Title: Whole-body proteome of healthy laboratory-reared Euscelidius variegatus leafhoppers (rows 1–179 of 359)

Euscelidius variegatus is a leafhopper used in the laboratory as a vector of the phytoplasma that causes Flavescence dorée, a serious grapevine disease. These insects came from a phytoplasma-free colony reared on oat and serve as the unexposed reference. Each sample was a pool of whole insects ground together, so it includes the insect's own tissues along with its gut contents and bacterial symbionts. Proteins were matched against a database built from the insect's genome and transcriptome, supplemented with the proteome of the related leafhopper Macrosteles quadrilineatus.

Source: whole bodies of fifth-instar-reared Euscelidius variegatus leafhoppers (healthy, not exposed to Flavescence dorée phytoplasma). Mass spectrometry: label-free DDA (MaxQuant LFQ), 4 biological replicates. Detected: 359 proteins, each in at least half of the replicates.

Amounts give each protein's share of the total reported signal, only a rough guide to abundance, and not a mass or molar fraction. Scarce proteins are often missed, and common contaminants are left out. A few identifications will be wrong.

actin, muscle (XP_054265873.1): 80000 ppm; ATP synthase subunit beta, mitochondrial (Eva_tig00009982_pilon.g58022): 45000 ppm; arginine kinase isoform X5 (XP_054269672.1): 34000 ppm; ATP synthase subunit alpha, mitochondrial (Eva_GFTU01011708.1.g11932): 26000 ppm; elongation factor 1-alpha (Eva_occam_tig00209342_pilon.g59383): 26000 ppm; probable citrate synthase 2, mitochondrial (Eva_GFTU01014062.1.g13850): 23000 ppm; ADP,ATP carrier protein 1-like (Eva_GFTU01009830.1.g10139): 22000 ppm; histone H2B (Eva_tig00005631_pilon.g34517): 21000 ppm; tubulin alpha-1 chain (XP_054272840.1): 20000 ppm; 4-hydroxybutyrate coenzyme A transferase (Eva_GFTU01015884.1.g15229): 18000 ppm; uncharacterized protein LOC129004071 (Eva_GFTU01003897.1.g4392): 14000 ppm; tubulin beta-1 chain (XP_054289392.1): 12000 ppm; V-type proton ATPase subunit E-like (Eva_GFTU01013738.1.g13600): 11000 ppm.
actin-5C (XP_054281663.1): 11000 ppm; delta-1-pyrroline-5-carboxylate synthase isoform X1 (Eva_GFTU01005095.1.g5516): 11000 ppm; cytochrome c-2 (Eva_occam_tig00046296_pilon.g43596): 9200 ppm; histone H4 (Eva_tig00015086_pilon.g83106): 9000 ppm; isocitrate dehydrogenase (Eva_GFTU01000288.1.g336): 8200 ppm; V-type proton ATPase subunit B (Eva_GFTU01005479.1.g5885): 8100 ppm; tropomyosin isoform X8 (XP_054286129.1): 7200 ppm; 40S ribosomal protein S7 (XP_054276215.1): 7100 ppm; dihydrolipoyl dehydrogenase, mitochondrial-like isoform X1 (Eva_GFTU01014624.1.g14275): 7000 ppm; V-type proton ATPase subunit G (Eva_GFTU01006731.1.g7072): 6900 ppm; glutamine synthetase 2 cytoplasmic (Eva_GFTU01010354.1.g10640): 6800 ppm; heat shock protein 60A (Eva_GFTU01017272.1.g16250): 6700 ppm; mitochondrial-processing peptidase subunit beta (Eva_GFTU01017732.1.g16493): 6600 ppm.
malate dehydrogenase, cytoplasmic-like (Eva_GFTU01017195.1.g16216): 6400 ppm; uncharacterized protein LOC129005168 (Eva_tig00012932_pilon.g72245): 6300 ppm; troponin T isoform X2 (XP_054262394.1): 6200 ppm; 2-oxoglutarate dehydrogenase complex component E1 isoform X2 (Eva_GFTU01000297.1.g348): 6100 ppm; adenylate kinase isoenzyme 1 isoform X4 (Eva_GFTU01008717.1.g9013): 6000 ppm; glycerol-3-phosphate dehydrogenase (Eva_GFTU01003058.1.g3517): 5800 ppm; peptidyl-prolyl cis-trans isomerase (Eva_GFTU01007676.1.g7981): 5700 ppm; 2-iminobutanoate/2-iminopropanoate deaminase-like isoform X2 (Eva_GFTU01009309.1.g9636): 5600 ppm; 1,4-alpha-glucan-branching enzyme (Eva_GFTU01015143.1.g14668): 5600 ppm; glycerol-3-phosphate dehydrogenase, mitochondrial-like isoform X1 (Eva_GFTU01006237.1.g6610): 5300 ppm; V-type proton ATPase catalytic subunit A (Eva_GFTU01006265.1.g6640): 5300 ppm; phosphoglycerate mutase 2 (Eva_GFTU01013741.1.g13603): 5200 ppm; glycogen phosphorylase (Eva_GFTU01009436.1.g9759): 5100 ppm.
muscle LIM protein Mlp84B isoform X2 (Eva_occam_tig00208659_pilon.g55171): 4800 ppm; alpha-actinin, sarcomeric isoform X1 (Eva_GFTU01003019.1.g3479): 4800 ppm; 60S acidic ribosomal protein P2 (Eva_tig00037571_pilon.g158814): 4800 ppm; 60S ribosomal protein L4 (Eva_GFTU01015123.1.g14655): 4700 ppm; RNA-binding protein squid isoform X6 (Eva_GFTU01014199.1.g13941): 4500 ppm; NADH-quinone oxidoreductase subunit B 2-like (Eva_GFTU01014326.1.g14040): 4400 ppm; 60S acidic ribosomal protein P1-like (Eva_occam_tig00211807_pilon.g67962): 4300 ppm; glycogen [starch] synthase-like (Eva_GFTU01001828.1.g2387): 4300 ppm; phosphate carrier protein, mitochondrial-like (Eva_GFTU01003354.1.g3792): 4300 ppm; endoplasmic reticulum chaperone BiP (Eva_occam_tig00036006_pilon.g39796): 4300 ppm; V-type proton ATPase subunit C (Eva_GFTU01015261.1.g14761): 4200 ppm; heat shock 70 kDa protein cognate 4 isoform X2 (Eva_GFTU01015102.1.g14641): 4100 ppm; heat shock protein 83 (Eva_GFTU01006182.1.g6557): 4100 ppm.
tropomyosin-1-like isoform X2 (Eva_GFTU01003612.1.g4107): 4100 ppm; 40S ribosomal protein S3-A-like (XP_054262381.1): 4000 ppm; alanine aminotransferase 1-like (Eva_GFTU01015465.1.g14922): 4000 ppm; ATP synthase subunit gamma, mitochondrial (Eva_GFTU01017468.1.g16344): 3900 ppm; succinate--CoA ligase (Eva_GFTU01004977.1.g5403): 3800 ppm; enolase isoform X2 (Eva_GFTU01011114.1.g11383): 3800 ppm; trimeric intracellular cation channel type 1B.1-like (XP_054278822.1): 3600 ppm; tubulin alpha-1 chain-like (XP_054283689.1): 3600 ppm; tol-Pal system protein TolA isoform X2 (Eva_GFTU01013358.1.g13381): 3500 ppm; cytochrome c oxidase subunit NDUFA4 (Eva_TRINITY_DN114683_c0_g1_i1.g3559): 3500 ppm; uncharacterized protein LOC128998436 (Eva_tig00005251_pilon.g32710): 3500 ppm; alpha-crystallin B chain (Eva_GFTU01014864.1.g14458): 3500 ppm; protein obstructor-E-like isoform X2 (Eva_GFTU01004236.1.g4706): 3400 ppm.
isocitrate dehydrogenase (Eva_GFTU01007752.1.g8056): 3400 ppm; 60S ribosomal protein L12 (Eva_GFTU01006772.1.g7108): 3400 ppm; isocitrate dehydrogenase (Eva_GFTU01008705.1.g9002): 3300 ppm; succinate--CoA ligase (Eva_GFTU01017377.1.g16299): 3300 ppm; succinate dehydrogenase [ubiquinone] flavoprotein subunit, mitochondrial-like (Eva_GFTU01016374.1.g15594): 3300 ppm; moesin/ezrin/radixin homolog 1 isoform X3 (Eva_GFTU01013888.1.g13710): 3300 ppm; fumarate hydratase, mitochondrial-like (Eva_GFTU01006283.1.g6658): 3300 ppm; 40S ribosomal protein S18 (Eva_tig00139476_pilon.g269298): 3200 ppm; short-chain specific acyl-CoA dehydrogenase, mitochondrial-like (XP_054280167.1): 3200 ppm; four and a half LIM domains protein 2 isoform X6 (XP_054261789.1): 3200 ppm; phosphoglucomutase-like (Eva_GFTU01015726.1.g15105): 3200 ppm; polyubiquitin-C-like (Eva_Contig1468.g236): 3100 ppm; cofilin/actin-depolymerizing factor homolog isoform X2 (Eva_GFTU01000231.1.g256): 3100 ppm.
transaldolase-like (Eva_GFTU01000871.1.g1137): 3100 ppm; adenylate kinase (Eva_GFTU01017061.1.g16119): 3000 ppm; 60S acidic ribosomal protein P0 (Eva_GFTU01003203.1.g3659): 3000 ppm; calcium-transporting ATPase sarcoplasmic/endoplasmic reticulum type isoform X2 (XP_054287357.1): 2900 ppm; medium-chain specific acyl-CoA dehydrogenase, mitochondrial isoform X5 (Eva_GFTU01007537.1.g7831): 2900 ppm; probable aminopeptidase NPEPL1 (Eva_GFTU01014007.1.g13806): 2900 ppm; 40S ribosomal protein S2 (XP_054267657.1): 2800 ppm; muscle-specific protein 20-like (Eva_GFTU01001114.1.g1436): 2800 ppm; superoxide dismutase (Eva_GFTU01014382.1.g14081): 2600 ppm; T-complex protein 1 subunit delta (Eva_GFTU01000189.1.g209): 2600 ppm; 40S ribosomal protein S17 (Eva_GFTU01014012.1.g13807): 2600 ppm; 6-phosphogluconate dehydrogenase, decarboxylating-like (Eva_TRINITY_DN96950_c0_g1_i1.g2655): 2600 ppm; receptor expression-enhancing protein 5-like isoform X2 (Eva_occam_tig00011312_pilon.g16334): 2500 ppm.
40S ribosomal protein S25 (XP_054258195.1): 2500 ppm; 40S ribosomal protein S4 (Eva_GFTU01013273.1.g13320): 2500 ppm; pyruvate dehydrogenase E1 component subunit beta, mitochondrial-like (Eva_GFTU01013484.1.g13449): 2500 ppm; heat shock 70 kDa protein cognate 5 (Eva_GFTU01013751.1.g13609): 2400 ppm; eukaryotic initiation factor 4A-I-like (Eva_occam_tig00032738_pilon.g37871): 2400 ppm; aspartate aminotransferase, mitochondrial isoform X2 (Eva_GFTU01013346.1.g13374): 2300 ppm; 40S ribosomal protein S28 (XP_054287390.1): 2300 ppm; cytochrome b-c1 complex subunit 8 (Eva_GFTU01013833.1.g13669): 2300 ppm; glutamate dehydrogenase, mitochondrial-like (XP_054268780.1): 2300 ppm; 40S ribosomal protein S10-like (Eva_GFTU01017164.1.g16198): 2300 ppm; 60S ribosomal protein L7 (Eva_GFTU01013681.1.g13568): 2300 ppm; isocitrate dehydrogenase (Eva_occam_tig00025813_pilon.g31994): 2300 ppm; 40S ribosomal protein S16 (Eva_GFTU01014713.1.g14339): 2300 ppm.
annexin B9 isoform X2 (Eva_GFTU01003862.1.g4352): 2300 ppm; tubulin alpha-1 chain-like (XP_054274170.1): 2200 ppm; 60S ribosomal protein L22 (Eva_GFTU01004402.1.g4878): 2200 ppm; sodium/potassium-transporting ATPase subunit alpha isoform X8 (Eva_GFTU01010510.1.g10786): 2200 ppm; 60S ribosomal protein L18a-like (XP_054290605.1): 2200 ppm; adenosylhomocysteinase-like (Eva_GFTU01014228.1.g13963): 2100 ppm; nucleoplasmin-like protein ANO39 (Eva_GFTU01017021.1.g16085): 2100 ppm; NADH dehydrogenase [ubiquinone] flavoprotein 1, mitochondrial (Eva_GFTU01016464.1.g15664): 2100 ppm; histone H2A.V (XP_054258752.1): 2100 ppm; calmodulin (XP_054270203.1): 2100 ppm; 60S ribosomal protein L13-like (Eva_GFTU01003356.1.g3794): 2100 ppm; 40S ribosomal protein S3a (Eva_GFTU01015173.1.g14693): 2100 ppm; 60S ribosomal protein L27a (Eva_GFTU01013557.1.g13496): 2000 ppm.
60S ribosomal protein L19-like (Eva_GFTU01017271.1.g16249): 2000 ppm; T-complex protein 1 subunit beta (XP_054264254.1): 2000 ppm; protein yellow (Eva_GFTU01017319.1.g16275): 2000 ppm; UTP--glucose-1-phosphate uridylyltransferase isoform X3 (Eva_GFTU01002939.1.g3400): 2000 ppm; adenylosuccinate synthetase (Eva_GFTU01004780.1.g5229): 2000 ppm; peroxiredoxin-1-like isoform X2 (Eva_TRINITY_DN880_c0_g1_i1.g2869): 1900 ppm; profilin (XP_054284893.1): 1900 ppm; polyadenylate-binding protein 4-like (Eva_GFTU01015390.1.g14857): 1900 ppm; 40S ribosomal protein S13 (Eva_GFTU01017755.1.g16512): 1900 ppm; 60S ribosomal protein L10 (XP_054269720.1): 1900 ppm; troponin I isoform X11 (Eva_GFTU01010239.1.g10533): 1800 ppm; 40S ribosomal protein S12-like (Eva_GFTU01017382.1.g16304): 1800 ppm; 60S ribosomal protein L18 (Eva_GFTU01002393.1.g2899): 1800 ppm.
T-complex protein 1 subunit epsilon (Eva_GFTU01009349.1.g9669): 1800 ppm; uncharacterized protein LOC128987076 (Eva_GFTU01007065.1.g7386): 1800 ppm, detected in 3 of 4; 60S ribosomal protein L21 (Eva_GFTU01015725.1.g15104): 1800 ppm; proline dehydrogenase 1, mitochondrial-like isoform X2 (Eva_GFTU01013927.1.g13746): 1800 ppm; paramyosin, long form (Eva_GFTU01001046.1.g1341): 1800 ppm; transcriptional activator protein Pur-beta isoform X4 (XP_054274444.1): 1800 ppm; transitional endoplasmic reticulum ATPase TER94 (Eva_GFTU01014075.1.g13859): 1800 ppm; guanine nucleotide-binding protein subunit beta-like protein (Eva_GFTU01011156.1.g11415): 1800 ppm; 60S ribosomal protein L28-like (Eva_GFTU01006075.1.g6455): 1700 ppm; electron transfer flavoprotein subunit beta-like isoform X3 (Eva_GFTU01006266.1.g6641): 1700 ppm; 40S ribosomal protein S5 (Eva_GFTU01005483.1.g5888): 1700 ppm; 60S ribosomal protein L10a (Eva_GFTU01015680.1.g15071): 1700 ppm; myosin heavy chain, muscle isoform X15 (XP_054257740.1): 1700 ppm.
40S ribosomal protein S9 (Eva_occam_tig00030474_pilon.g36199): 1700 ppm; 60S ribosomal protein L11 (XP_054267532.1): 1600 ppm; cytochrome P450 4g15-like (Eva_GFTU01008729.1.g9025): 1600 ppm; uncharacterized protein LOC128994504 (Eva_occam_tig00080496_pilon.g49578): 1600 ppm; synaptopodin-2 isoform X4 (Eva_occam_tig00014666_pilon.g20258): 1600 ppm; nascent polypeptide-associated complex subunit alpha isoform X2 (XP_054258344.1): 1600 ppm; catalase (XP_054273790.1): 1600 ppm; peroxisomal multifunctional enzyme type 2 (Eva_GFTU01005859.1.g6250): 1600 ppm; uncharacterized protein LOC128988028 isoform X2 (Eva_GFTU01003654.1.g4143): 1600 ppm; 60S ribosomal protein L13a (Eva_GFTU01015621.1.g15029): 1500 ppm; endoplasmin-like (Eva_GFTU01009671.1.g9992): 1500 ppm; elongation factor 1-gamma-like isoform X2 (XP_054261229.1): 1500 ppm; 60S ribosomal protein L3 (XP_054282503.1): 1500 ppm.
60S ribosomal protein L5 (Eva_occam_tig00000620_pilon.g2087): 1500 ppm; 40S ribosomal protein S19-like (Eva_occam_tig00209424_pilon.g59791): 1500 ppm; myosin heavy chain, non-muscle isoform X6 (Eva_occam_tig00222041_pilon.g88473): 1500 ppm; glycine--tRNA ligase (Eva_GFTU01002894.1.g3360): 1500 ppm; 60S ribosomal protein L17 (XP_054288649.1): 1500 ppm; NADH dehydrogenase [ubiquinone] 1 alpha subcomplex subunit 5 (Eva_GFTU01017344.1.g16288): 1400 ppm; 60S ribosomal protein L7a-like (Eva_occam_tig00007332_pilon.g10839): 1400 ppm; succinate dehydrogenase [ubiquinone] iron-sulfur subunit, mitochondrial-like (Eva_GFTU01013852.1.g13682): 1400 ppm; T-complex protein 1 subunit eta (XP_054261469.1): 1400 ppm; 40S ribosomal protein S15Aa (Eva_GFTU01015488.1.g14941): 1400 ppm; tubulin beta chain-like (XP_054277283.1): 1400 ppm; filamin-A isoform X3 (Eva_GFTU01001102.1.g1425): 1400 ppm; troponin C, isoallergen Bla g 6.0201-like, partial (Eva_GFTU01006756.1.g7095): 1400 ppm.
four and a half LIM domains protein 2 isoform X7 (Eva_GFTU01007148.1.g7463): 1400 ppm, detected in 3 of 4; transcriptional regulatory protein AlgP isoform X2 (Eva_GFTU01007989.1.g8274): 1400 ppm; programmed cell death 6-interacting protein isoform X2 (Eva_occam_tig00015334_pilon.g21015): 1400 ppm; GTP-binding nuclear protein Ran (Eva_GFTU01011713.1.g11937): 1400 ppm; stress-induced-phosphoprotein 1 isoform X2 (Eva_GFTU01003355.1.g3793): 1400 ppm; 40S ribosomal protein S14 (XP_054267359.1): 1300 ppm; V-type proton ATPase subunit D (Eva_GFTU01002773.1.g3254): 1300 ppm; protein lethal(2)essential for life-like (Eva_GFTU01014637.1.g14284): 1300 ppm; uncharacterized protein LOC128983462 (Eva_GFTU01007207.1.g7521): 1300 ppm; peptidoglycan-recognition protein 2-like (Eva_occam_tig00023986_pilon.g30209): 1300 ppm.

The most abundant proteins reflect muscle-rich insect tissue and high aerobic capacity: muscle actin is the top protein, followed by mitochondrial ATP synthase subunits, citrate synthase and the ADP/ATP carrier, while tropomyosin and troponin T rank lower. Arginine kinase, the invertebrate counterpart of creatine kinase that buffers ATP in muscle, is also highly ranked. Enzymes of glycogen storage and breakdown (branching enzyme, glycogen phosphorylase, glycogen synthase) are also present.